Homo sapiens DEFB4A – Defensin beta 4A

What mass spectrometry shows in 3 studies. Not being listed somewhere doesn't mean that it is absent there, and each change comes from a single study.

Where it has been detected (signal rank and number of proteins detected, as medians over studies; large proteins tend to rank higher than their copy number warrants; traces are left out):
  skin organoid epidermis — #1400 of 7100 (1 study)
  head and neck squamous cell carcinoma tumor — #3900 of 9200 (1 study)

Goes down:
  gefitinib-resistant HCC827/GR vs parental HCC827 — human HCC827 lung adenocarcinoma cells — quantified only in HCC827 parental (n=3)